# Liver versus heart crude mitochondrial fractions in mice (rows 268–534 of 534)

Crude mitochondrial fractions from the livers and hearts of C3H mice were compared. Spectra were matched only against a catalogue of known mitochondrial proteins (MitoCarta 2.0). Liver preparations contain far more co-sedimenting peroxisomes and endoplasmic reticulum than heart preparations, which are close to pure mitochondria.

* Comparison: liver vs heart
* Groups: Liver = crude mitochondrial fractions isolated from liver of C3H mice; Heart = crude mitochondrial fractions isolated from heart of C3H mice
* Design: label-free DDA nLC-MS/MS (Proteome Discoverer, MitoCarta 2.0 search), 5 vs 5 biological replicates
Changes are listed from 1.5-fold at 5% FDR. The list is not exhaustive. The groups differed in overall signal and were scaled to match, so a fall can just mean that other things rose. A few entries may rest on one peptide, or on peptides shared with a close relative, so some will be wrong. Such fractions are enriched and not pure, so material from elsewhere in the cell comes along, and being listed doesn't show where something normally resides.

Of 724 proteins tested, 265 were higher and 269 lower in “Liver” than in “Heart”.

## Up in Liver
Acyl-coenzyme A diphosphatase NUDT19 (Nudt19): 8.4-fold, q=0.0002; Protoporphyrinogen oxidase (Ppox): 8.3-fold, q=0.0002; Aldehyde dehydrogenase, mitochondrial (Aldh2): 8.3-fold, q=3e-09; Heat shock protein 75 kDa, mitochondrial (Trap1): 8.3-fold, q=2e-09; Amine oxidase [flavin-containing] B (Maob): 8.1-fold, q=1e-07; Cytochrome c oxidase assembly factor 5 (Coa5): 7.9-fold, q=3e-05; MICOS complex subunit Mic60 (Immt): 7.6-fold, q=2e-05; Serine/threonine-protein phosphatase PGAM5, mitochondrial (Pgam5): 7.3-fold, q=0.002; Hydroxymethylglutaryl-CoA lyase, mitochondrial (Hmgcl): 7.2-fold, q=7e-10; Transketolase (Tkt): 7.2-fold, q=0.001; Dehydrogenase/reductase SDR family member 7B (Dhrs7b): 7.1-fold, q=5e-07.
Aldehyde dehydrogenase X, mitochondrial (Aldh1b1): 7-fold, q=7e-09; Peptidyl-tRNA hydrolase 2, mitochondrial (Ptrh2): 6.9-fold, q=4e-05; Surfeit locus protein 1 (Surf1): 6.9-fold, q=0.0001; 5'-nucleotidase domain-containing protein 3 (Nt5dc3): 6.8-fold, q=0.007; Small ribosomal subunit protein uS13 (Rps18): 6.8-fold, q=1e-07; Regulator of microtubule dynamics protein 3 (Rmdn3): 6.8-fold, q=1e-05; Glycerol-3-phosphate acyltransferase 1, mitochondrial (Gpam): 6.8-fold, q=0.0008; Glucose-6-phosphate isomerase (Gpi): 6.7-fold, q=0.02; Phospholipid hydroperoxide glutathione peroxidase GPX4 (Gpx4): 6.6-fold, q=4e-07; Ornithine aminotransferase, mitochondrial (Oat): 6.5-fold, q=2e-09; Acyl-CoA synthetase short-chain family member 3, mitochondrial (Acss3): 6.4-fold, q=2e-05.
Adrenodoxin, mitochondrial (Fdx1): 6.4-fold, q=0.02; Aminomethyltransferase, mitochondrial (Amt): 6.4-fold, q=0.0006; Small ribosomal subunit protein mS29 (Dap3): 6.3-fold, q=2e-08; Dephospho-CoA kinase domain-containing protein (Dcakd): 6.2-fold, q=5e-06; Cytochrome c oxidase subunit 8A, mitochondrial (Cox8a): 6.1-fold, q=0.01; Adenylate kinase 2, mitochondrial (Ak2): 6.1-fold, q=8e-08; 5-formyltetrahydrofolate cyclo-ligase (Mthfs): 5.8-fold, q=0.0008; ADP-ribosylation factor 5 (Arf5): 5.7-fold, q=0.007; Pterin-4-alpha-carbinolamine dehydratase 2 (Pcbd2): 5.6-fold, q=1e-05; CDGSH iron-sulfur domain-containing protein 2 (Cisd2): 5.6-fold, q=1e-05; Serine beta-lactamase-like protein LACTB, mitochondrial (Lactb): 5.5-fold, q=9e-09.
12S rRNA N(4)-cytidine methyltransferase METTL15 (Mettl15): 5.5-fold, q=0.05; Peroxiredoxin-2 (Prdx2): 5.3-fold, q=8e-07; Succinate--CoA ligase [GDP-forming] subunit beta, mitochondrial (Suclg2): 5-fold, q=2e-08; Ras-related protein Rab-35 (Rab35): 4.7-fold, q=7e-07; Synaptojanin-2-binding protein (Synj2bp): 4.7-fold, q=0.008; Kynurenine/alpha-aminoadipate aminotransferase, mitochondrial (Aadat): 4.7-fold, q=6e-08; Aflatoxin B1 aldehyde reductase member 2 (Akr7a2): 4.5-fold, q=0.0002; Peroxisomal acyl-coenzyme A oxidase 3 (Acox3): 4.5-fold, q=6e-06; FAD-linked sulfhydryl oxidase ALR (Gfer): 4.5-fold, q=2e-05; Glutathione reductase, mitochondrial (Gsr): 4.4-fold, q=4e-07; NAD-dependent protein deacylase sirtuin-5, mitochondrial (Sirt5): 4.3-fold, q=2e-07.
Pyrroline-5-carboxylate reductase 2 (Pycr2): 4.2-fold, q=0.001; Mitochondrial disaggregase (Clpb): 4.1-fold, q=0.0005; Quinone oxidoreductase (Cryz): 4-fold, q=2e-07; Malonate--CoA ligase ACSF3, mitochondrial (Acsf3): 4-fold, q=4e-08; Glycine cleavage system H protein, mitochondrial (Gcsh): 4-fold, q=3e-06; Cardiolipin synthase (CMP-forming) (Crls1): 3.8-fold, q=0.0007; ATP-dependent clpX-like chaperone, mitochondrial (Clpx): 3.7-fold, q=3e-07; Malate dehydrogenase, cytoplasmic (Mdh1): 3.7-fold, q=7e-06; Glyceraldehyde-3-phosphate dehydrogenase (Gapdh): 3.7-fold, q=0.0005; DnaJ homolog subfamily C member 15 (Dnajc15): 3.7-fold, q=0.008; GTP:AMP phosphotransferase AK3, mitochondrial (Ak3): 3.6-fold, q=4e-07.
Acyl-protein thioesterase 1 (Lypla1): 3.6-fold, q=0.01; Cytochrome c oxidase subunit 6A1, mitochondrial (Cox6a1): 3.5-fold, q=0.0002; Regulator of microtubule dynamics protein 1 (Rmdn1): 3.5-fold, q=7e-07; Endonuclease G, mitochondrial (Endog): 3.4-fold, q=0.0002; Monocarboxylate transporter 1 (Slc16a1): 3.4-fold, q=0.001; Prostaglandin reductase-3 (Ptgr3): 3.4-fold, q=1e-07; Glutathione S-transferase kappa 1 (Gstk1): 3.4-fold, q=6e-07; NADPH:adrenodoxin oxidoreductase, mitochondrial (Fdxr): 3.3-fold, q=7e-08; Triosephosphate isomerase (Tpi1): 3.3-fold, q=0.0002; Enoyl-CoA hydratase domain-containing protein 2, mitochondrial (Echdc2): 3.2-fold, q=7e-07; Threonine--tRNA ligase, mitochondrial (Tars2): 3.2-fold, q=9e-05.
LYR motif-containing protein 4 (Lyrm4): 3.2-fold, q=7e-08; Mitochondrial fission 1 protein (Fis1): 3.1-fold, q=0.002; Coiled-coil-helix-coiled-coil-helix domain-containing protein 5 (Chchd5): 3.1-fold, q=0.0002; Long-chain-fatty-acid--CoA ligase 4 (Acsl4): 3.1-fold, q=0.0004; NP_080774: 3.1-fold, q=0.0005; Stomatin (Stom): 3.1-fold, q=2e-06; GeneID:78330 Ndufv3 (NP_084363): 3.1-fold, q=0.0004; NP_058593: 3.1-fold, q=3e-05; Mitochondrial import inner membrane translocase subunit Tim8 A (Timm8a1): 3-fold, q=2e-06; Calcium-independent phospholipase A2-gamma (Pnpla8): 3-fold, q=3e-06; Corrinoid adenosyltransferase MMAB (Mmab): 3-fold, q=0.006.
Pyridoxal phosphate homeostasis protein (Plpbp): 3-fold, q=0.006; Lipoamide acyltransferase component of branched-chain alpha-keto acid dehydrogenase complex, mitochondrial (Dbt): 3-fold, q=4e-07; Protein FAM136A (Fam136a): 3-fold, q=2e-05; Hydroxyacid-oxoacid transhydrogenase, mitochondrial (Adhfe1): 3-fold, q=0.0001; Nucleoside diphosphate kinase 3 (Nme3): 2.9-fold, q=0.001; Phosphatidylglycerophosphatase and protein-tyrosine phosphatase 1 (Ptpmt1): 2.9-fold, q=0.0002; Dehydrogenase/reductase SDR family member 4 (Dhrs4): 2.9-fold, q=1e-05; Methylmalonate-semialdehyde/malonate-semialdehyde dehydrogenase [acylating], mitochondrial (Aldh6a1): 2.9-fold, q=4e-06; Carbonic anhydrase 5A, mitochondrial (Ca5a): 2.7-fold, q=0.01; Polymerase delta-interacting protein 2 (Poldip2): 2.7-fold, q=0.0002; NP_001028769: 2.7-fold, q=0.0002.
Long-chain-fatty-acid--CoA ligase 1 (Acsl1): 2.7-fold, q=2e-06; Stomatin-like protein 2, mitochondrial (Stoml2): 2.6-fold, q=0.001; Tubulin beta-3 chain (Tubb3): 2.6-fold, q=8e-05; Phosphatidylserine decarboxylase proenzyme, mitochondrial (Pisd): 2.6-fold, q=0.001; Ethylmalonyl-CoA decarboxylase (Echdc1): 2.5-fold, q=4e-05; Maleylacetoacetate isomerase (Gstz1): 2.5-fold, q=4e-06; Dimethyladenosine transferase 1, mitochondrial (Tfb1m): 2.5-fold, q=0.0003; Glyoxylate reductase/hydroxypyruvate reductase (Grhpr): 2.5-fold, q=5e-07; Ferrochelatase, mitochondrial (Fech): 2.5-fold, q=1e-06; NP_038632: 2.5-fold, q=0.001; GeneID:12039 Bckdha (NP_031559): 2.4-fold, q=9e-07.
Lysophosphatidic acid phosphatase type 6 (Acp6): 2.4-fold, q=0.0001; Mitochondrial calcium uniporter regulator 1 (Mcur1): 2.4-fold, q=0.0008; Frataxin, mitochondrial (Fxn): 2.3-fold, q=9e-05; Omega-amidase NIT2 (Nit2): 2.3-fold, q=0.0001; Protein MIX23 (Mix23): 2.2-fold, q=2e-05; 3-hydroxyisobutyrate dehydrogenase, mitochondrial (Hibadh): 2.2-fold, q=1e-06; Succinate-semialdehyde dehydrogenase, mitochondrial (Aldh5a1): 2.2-fold, q=0.0002; Isochorismatase domain-containing protein 2A (Isoc2a): 2.1-fold, q=0.01; Mitochondrial inner membrane protease subunit 2 (Immp2l): 2.1-fold, q=0.002; Transcription elongation factor, mitochondrial (Tefm): 2.1-fold, q=0.002; Lipoyl amidotransferase LIPT1, mitochondrial (Lipt1): 2.1-fold, q=0.01.
Enoyl-[acyl-carrier-protein] reductase, mitochondrial (Mecr): 2.1-fold, q=0.002; Enoyl-CoA hydratase domain-containing protein 3, mitochondrial (Echdc3): 2.1-fold, q=0.0008; Large ribosomal subunit protein uL18m (Mrpl18): 2.1-fold, q=0.0003; Mitochondrial-processing peptidase subunit alpha (Pmpca): 2-fold, q=0.01; Enoyl-CoA delta isomerase 2 (Eci2): 2-fold, q=0.0002; Glyoxalase domain-containing protein 4 (Glod4): 2-fold, q=0.0002; 10 kDa heat shock protein, mitochondrial (Hspe1): 1.9-fold, q=0.0005; Persulfide dioxygenase ETHE1, mitochondrial (Ethe1): 1.9-fold, q=0.002; Small ribosomal subunit protein uS7m (Mrps7): 1.9-fold, q=0.02; Presequence protease, mitochondrial (Pitrm1): 1.8-fold, q=0.001; Phosphoenolpyruvate carboxykinase [GTP], mitochondrial (Pck2): 1.8-fold, q=0.004.
ADP/ATP translocase 2 (Slc25a5): 1.8-fold, q=4e-05; Methylmalonyl-CoA mutase, mitochondrial (Mmut): 1.8-fold, q=4e-05; Cytosol aminopeptidase (Lap3): 1.8-fold, q=0.0004; Cytochrome c oxidase subunit 7A2, mitochondrial (Cox7a2): 1.8-fold, q=0.002; Electrogenic aspartate/glutamate antiporter SLC25A13, mitochondrial (Slc25a13): 1.8-fold, q=3e-05; NP_058043: 1.7-fold, q=0.02; Isobutyryl-CoA dehydrogenase, mitochondrial (Acad8): 1.7-fold, q=0.006; Mitochondrial Rho GTPase 1 (Rhot1): 1.6-fold, q=0.005; Short/branched chain specific acyl-CoA dehydrogenase, mitochondrial (Acadsb): 1.6-fold, q=6e-05; Medium-chain acyl-CoA ligase ACSF2, mitochondrial (Acsf2): 1.5-fold, q=0.002; GrpE protein homolog 1, mitochondrial (Grpel1): 1.5-fold, q=0.006.

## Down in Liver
Very long-chain specific acyl-CoA dehydrogenase, mitochondrial (Acadvl): 3.5-fold, q=9e-09; Cytochrome c oxidase subunit 4 isoform 1, mitochondrial (Cox4i1): 3.4-fold, q=5e-07; Cytochrome c oxidase subunit 7C, mitochondrial (Cox7c): 3.4-fold, q=5e-06; Trifunctional enzyme subunit alpha, mitochondrial (Hadha): 3.4-fold, q=4e-09; Glycerol kinase (Gk): 3.4-fold, q=0.0001; NADH dehydrogenase [ubiquinone] 1 beta subcomplex subunit 3 (Ndufb3): 3.4-fold, q=7e-05; Acylglycerol kinase, mitochondrial (Agk): 3.4-fold, q=0.0005; NADH dehydrogenase [ubiquinone] 1 subunit C2 (Ndufc2): 3.4-fold, q=0.0007; Cytochrome c oxidase subunit 6C (Cox6c): 3.4-fold, q=6e-07; Cytochrome b-c1 complex subunit 9 (Uqcr10): 3.4-fold, q=6e-06; Ubiquinol-cytochrome c reductase complex assembly factor 2 (Uqcc2): 3.4-fold, q=0.0004; Succinate dehydrogenase assembly factor 1, mitochondrial (Sdhaf1): 3.3-fold, q=0.004; Sorting and assembly machinery component 50 homolog (Samm50): 3.3-fold, q=0.0005; NADH dehydrogenase [ubiquinone] 1 beta subcomplex subunit 7 (Ndufb7): 3.3-fold, q=1e-06; Oxidoreductase NAD-binding domain-containing protein 1 (Oxnad1): 3.2-fold, q=9e-06; NADH dehydrogenase [ubiquinone] iron-sulfur protein 6, mitochondrial (Ndufs6): 3.2-fold, q=0.0005; ATP synthase peripheral stalk subunit OSCP, mitochondrial (Atp5po): 3.2-fold, q=1e-07; Cytochrome b-c1 complex subunit 2, mitochondrial (Uqcrc2): 3.2-fold, q=7e-09; Non-selective voltage-gated ion channel VDAC1 (Vdac1): 3.2-fold, q=7e-07; Kynurenine--oxoglutarate transaminase 3 (Kyat3): 3.2-fold, q=9e-05; NADPH-dependent 3-demethoxyubiquinone 3-hydroxylase, mitochondrial (Coq7): 3.2-fold, q=6e-05; Ubiquinone biosynthesis O-methyltransferase, mitochondrial (Coq3): 3.1-fold, q=0.0003; GeneID:67530 Uqcrb (NP_080495): 3.1-fold, q=1e-05; NADH dehydrogenase [ubiquinone] 1 alpha subcomplex assembly factor 2 (Ndufaf2): 3.1-fold, q=0.003; Cytochrome c1, heme protein, mitochondrial (Cyc1): 3-fold, q=5e-08; NADH dehydrogenase [ubiquinone] 1 alpha subcomplex subunit 3 (Ndufa3): 3-fold, q=0.008; Acyl carrier protein, mitochondrial (Ndufab1): 3-fold, q=0.0001; Metaxin-2 (Mtx2): 3-fold, q=0.0002; Glutamine amidotransferase-like class 1 domain-containing protein 3, mitochondrial (Gatd3): 3-fold, q=1e-05; Medium-chain specific acyl-CoA dehydrogenase, mitochondrial (Acadm): 3-fold, q=5e-08.
Cytochrome b-c1 complex subunit 1, mitochondrial (Uqcrc1): 3-fold, q=7e-08; Large ribosomal subunit protein mL62 (Mrpl58): 2.9-fold, q=0.002; Large ribosomal subunit protein uL4m (Mrpl4): 2.9-fold, q=0.003; Glutamyl-tRNA(Gln) amidotransferase subunit B, mitochondrial (Gatb): 2.9-fold, q=0.03; ATP synthase F(1) complex catalytic subunit beta, mitochondrial (Atp5f1b): 2.9-fold, q=3e-06; Dihydrolipoyl dehydrogenase, mitochondrial (Dld): 2.9-fold, q=3e-07; Aspartate--tRNA ligase, mitochondrial (Dars2): 2.8-fold, q=0.002; NAD(P)H oxidoreductase RTN4IP1, mitochondrial (Rtn4ip1): 2.8-fold, q=2e-07; Iron-sulfur cluster assembly factor IBA57, mitochondrial (Iba57): 2.8-fold, q=2e-06; Translation initiation factor IF-2, mitochondrial (Mtif2): 2.8-fold, q=0.0002; Methylglutaconyl-CoA hydratase, mitochondrial (Auh): 2.7-fold, q=2e-05; NADH dehydrogenase [ubiquinone] 1 alpha subcomplex subunit 1 (Ndufa1): 2.7-fold, q=0.0004; Optic atrophy 3 protein homolog (Opa3): 2.7-fold, q=0.001; Dihydrolipoyllysine-residue succinyltransferase component of 2-oxoglutarate dehydrogenase complex, mitochondrial (Dlst): 2.7-fold, q=3e-07; Cytochrome b-c1 complex subunit 8 (Uqcrq): 2.7-fold, q=4e-07; ATP synthase F(0) complex subunit j, mitochondrial (Atp5mj): 2.7-fold, q=1e-06; Oxidoreductase-like domain-containing protein 1 (Oxld1): 2.7-fold, q=0.001; NP_034072: 2.6-fold, q=7e-05; NADH dehydrogenase [ubiquinone] 1 beta subcomplex subunit 11, mitochondrial (Ndufb11): 2.6-fold, q=0.0001; Trimethyllysine dioxygenase, mitochondrial (Tmlhe): 2.6-fold, q=0.007; Ubiquinone biosynthesis monooxygenase COQ6, mitochondrial (Coq6): 2.6-fold, q=7e-05; ATPase inhibitor, mitochondrial (Atp5if1): 2.6-fold, q=0.004; Small ribosomal subunit protein bS21m (Mrps21): 2.6-fold, q=0.001; Pentatricopeptide repeat-containing protein 2, mitochondrial (Ptcd2): 2.6-fold, q=0.03; Ubiquinone biosynthesis protein COQ4 homolog, mitochondrial (Coq4): 2.6-fold, q=0.004; Protein SCO2 homolog, mitochondrial (Sco2): 2.6-fold, q=0.005; Coenzyme Q-binding protein COQ10 homolog B, mitochondrial (Coq10b): 2.5-fold, q=0.01; GeneID:103172 Chchd10 (NP_780538): 2.5-fold, q=0.04; Protein FAM162A (Fam162a): 2.5-fold, q=0.0009; NADH dehydrogenase [ubiquinone] 1 alpha subcomplex subunit 7 (Ndufa7): 2.5-fold, q=2e-06.
MICOS complex subunit Mic27 (Apool): 2.5-fold, q=0.0003; Large ribosomal subunit protein mL42 (Mrpl42): 2.5-fold, q=0.01; ATP synthase F(1) complex subunit gamma, mitochondrial (Atp5f1c): 2.5-fold, q=2e-07; ATP synthase F(1) complex subunit alpha, mitochondrial (Atp5f1a): 2.5-fold, q=2e-08; Transmembrane protein 177 (Tmem177): 2.4-fold, q=0.003; G-rich sequence factor 1 (Grsf1): 2.4-fold, q=0.002; Protein SCO1 homolog, mitochondrial (Sco1): 2.4-fold, q=5e-06; Elongation factor Tu, mitochondrial (Tufm): 2.4-fold, q=3e-06; Mitochondrial inner membrane m-AAA protease component AFG3L2 (Afg3l2): 2.4-fold, q=4e-07; Non-selective voltage-gated ion channel VDAC2 (Vdac2): 2.4-fold, q=9e-05; ATP synthase peripheral stalk subunit d, mitochondrial (Atp5pd): 2.3-fold, q=5e-05; CDGSH iron-sulfur domain-containing protein 3, mitochondrial (Cisd3): 2.3-fold, q=0.007; COX assembly mitochondrial protein 2 homolog (Cmc2): 2.3-fold, q=0.005; Iron-sulfur cluster co-chaperone protein HscB (Hscb): 2.3-fold, q=0.001; Superoxide dismutase [Mn], mitochondrial (Sod2): 2.3-fold, q=4e-07; ATP synthase peripheral stalk subunit b, mitochondrial (Atp5pb): 2.2-fold, q=1e-06; Large ribosomal subunit protein uL23m (Mrpl23): 2.2-fold, q=0.002; NADH dehydrogenase [ubiquinone] 1 alpha subcomplex subunit 10, mitochondrial (Ndufa10): 2.2-fold, q=7e-06; Cytochrome c oxidase assembly factor 3 homolog, mitochondrial (Coa3): 2.2-fold, q=4e-05; Large ribosomal subunit protein uL22m (Mrpl22): 2.2-fold, q=0.0002; Elongation factor G, mitochondrial (Gfm1): 2.2-fold, q=0.0001; Elongation factor Ts, mitochondrial (Tsfm): 2.2-fold, q=0.002; Large ribosomal subunit protein uL24m (Mrpl24): 2.2-fold, q=0.001; Mitochondrial coenzyme A diphosphatase NUDT8 (Nudt8): 2.2-fold, q=0.0004; ATP synthase F(0) complex subunit e, mitochondrial (Atp5me): 2.1-fold, q=0.0001; Electron transfer flavoprotein-ubiquinone oxidoreductase, mitochondrial (Etfdh): 2.1-fold, q=3e-07; ATP synthase F(0) complex subunit 8 (Mtatp8): 2.1-fold, q=4e-05; Succinate dehydrogenase [ubiquinone] iron-sulfur subunit, mitochondrial (Sdhb): 2.1-fold, q=4e-06; NFU1 iron-sulfur cluster scaffold homolog, mitochondrial (Nfu1): 2.1-fold, q=6e-05; Enoyl-CoA delta isomerase 1, mitochondrial (Eci1): 2.1-fold, q=2e-06.
Large ribosomal subunit protein bL21m (Mrpl21): 2.1-fold, q=0.002; Hydroxysteroid dehydrogenase-like protein 2 (Hsdl2): 2-fold, q=2e-05; Glutamyl-tRNA(Gln) amidotransferase subunit C, mitochondrial (Gatc): 2-fold, q=0.009; Delta(3,5)-Delta(2,4)-dienoyl-CoA isomerase, mitochondrial (Ech1): 2-fold, q=2e-06; Succinate dehydrogenase cytochrome b560 subunit, mitochondrial (Sdhc): 2-fold, q=0.003; Mitochondrial fission factor (Mff): 1.9-fold, q=0.03; Succinate dehydrogenase [ubiquinone] flavoprotein subunit, mitochondrial (Sdha): 1.9-fold, q=4e-06; Peroxiredoxin-5, mitochondrial (Prdx5): 1.9-fold, q=3e-05; sn-1-specific diacylglycerol lipase ABHD11 (Abhd11): 1.9-fold, q=0.04; Ribosome-recycling factor, mitochondrial (Mrrf): 1.9-fold, q=0.0002; Large ribosomal subunit protein uL3m (Mrpl3): 1.9-fold, q=0.002; Hydroxyacyl-coenzyme A dehydrogenase, mitochondrial (Hadh): 1.9-fold, q=0.0001; Thioredoxin-dependent peroxide reductase, mitochondrial (Prdx3): 1.9-fold, q=0.004; Cytochrome c oxidase subunit 7A2-like, mitochondrial (Cox7a2l): 1.8-fold, q=0.0001; Probable leucine--tRNA ligase, mitochondrial (Lars2): 1.8-fold, q=0.0006; Large ribosomal subunit protein mL41 (Mrpl41): 1.8-fold, q=0.02; Dynamin-like GTPase OPA1, mitochondrial (Opa1): 1.8-fold, q=1e-05; Mitochondrial pyruvate carrier 1 (Mpc1): 1.8-fold, q=0.003; Ferroptosis suppressor protein 1 (Aifm2): 1.7-fold, q=0.006; Electron transfer flavoprotein subunit alpha, mitochondrial (Etfa): 1.7-fold, q=0.0002; [Pyruvate dehydrogenase (acetyl-transferring)] kinase isozyme 1, mitochondrial (Pdk1): 1.7-fold, q=0.006; 2,4-dienoyl-CoA reductase [(3E)-enoyl-CoA-producing], mitochondrial (Decr1): 1.7-fold, q=0.004; Carnitine O-palmitoyltransferase 2, mitochondrial (Cpt2): 1.7-fold, q=3e-05; Large ribosomal subunit protein uL1m (Mrpl1): 1.7-fold, q=0.001; NAD-dependent protein deacetylase sirtuin-3 (Sirt3): 1.7-fold, q=0.01; Large ribosomal subunit protein mL39 (Mrpl39): 1.7-fold, q=0.01; Mitochondrial import inner membrane translocase subunit TIM14 (Dnajc19): 1.7-fold, q=0.002; Enoyl-CoA hydratase, mitochondrial (Echs1): 1.7-fold, q=0.0002; OCIA domain-containing protein 1 (Ociad1): 1.7-fold, q=0.003; Mitochondrial inner membrane m-AAA protease component paraplegin (Spg7): 1.7-fold, q=0.002.
Glutaredoxin-2, mitochondrial (Glrx2): 1.7-fold, q=0.01; Small ribosomal subunit protein mS27 (Mrps27): 1.7-fold, q=0.02; Electron transfer flavoprotein subunit beta (Etfb): 1.7-fold, q=0.0003; Large ribosomal subunit protein bL12m (Mrpl12): 1.7-fold, q=0.001; Mitochondrial brown fat uncoupling protein 1 (Ucp1): 1.6-fold, q=0.04; Large ribosomal subunit protein uL11m (Mrpl11): 1.6-fold, q=0.009; Polyribonucleotide nucleotidyltransferase 1, mitochondrial (Pnpt1): 1.6-fold, q=0.002; Mitochondrial coenzyme A transporter SLC25A42 (Slc25a42): 1.6-fold, q=0.02; Oxaloacetate tautomerase FAHD1, mitochondrial (Fahd1): 1.6-fold, q=0.007; [Pyruvate dehydrogenase [acetyl-transferring]]-phosphatase 1, mitochondrial (Pdp1): 1.6-fold, q=0.02; UPF0598 protein C8orf82 homolog (Q8VE95): 1.6-fold, q=0.004; Large ribosomal subunit protein mL49 (Mrpl49): 1.6-fold, q=0.01; Inorganic pyrophosphatase 2, mitochondrial (Ppa2): 1.6-fold, q=4e-05; C-1-tetrahydrofolate synthase, cytoplasmic (Mthfd1): 1.6-fold, q=0.006; Translational activator of cytochrome c oxidase 1 (Taco1): 1.5-fold, q=0.0004.